# Uncharacterized protein At5g04885 (At5g04885) in Arabidopsis thaliana [AT5G04885]

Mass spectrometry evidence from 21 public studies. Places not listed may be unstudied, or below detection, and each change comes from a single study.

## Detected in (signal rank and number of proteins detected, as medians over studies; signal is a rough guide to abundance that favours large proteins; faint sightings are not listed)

dry seed | rank 700 of 2800 (1 study)
leaf epidermis (Arabidopsis thaliana with Fusarium graminearum) | rank 1500 of 3600 (1 study)
leaf epidermis | rank 1700 of 3700 (1 study)
leaf | rank 1700 of 3500 (2 studies, 1700 to 1800)
whole plant | rank 2200 of 4900 (3 studies, 2100 to 2500)
seedling | rank 2200 of 4700 (7 studies, 1600 to 2700)
root | rank 2700 of 6600 (3 studies, 2300 to 3600)
shoot | rank 2500 of 5000 (2 studies, 1900 to 3000)

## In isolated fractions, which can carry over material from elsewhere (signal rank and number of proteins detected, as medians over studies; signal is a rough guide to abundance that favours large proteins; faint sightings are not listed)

leaf, apoplastic fluid | rank 230 of 1300 (1 study)
cultured cells, clathrin-coated vesicles | rank 730 of 3400 (1 study)
root, plasma membrane | rank 860 of 4800 (1 study)

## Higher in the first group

leaves of 28-day-old Arabidopsis thaliana plants; pNHP1 line vs wild type: 4.8x (n=3)
leaves of 28-day-old Arabidopsis thaliana plants; pNHP2 line vs wild type: 5.9x (n=3)
apoplastic cell wall-associated proteins extracted with CaCl2 from rosettes of Arabidopsis thaliana accession Col-0; cold acclimation vs non-acclimated: 3x (n=4)
apoplastic cell wall-associated proteins extracted with CaCl2 from rosettes of Arabidopsis thaliana accession N14; cold acclimation vs non-acclimated: 2.7x (n=4)

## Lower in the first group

Arabidopsis thaliana plants; nitrogen starvation vs control with nitrogen, in atg7 knockout: 1.7x (n=4)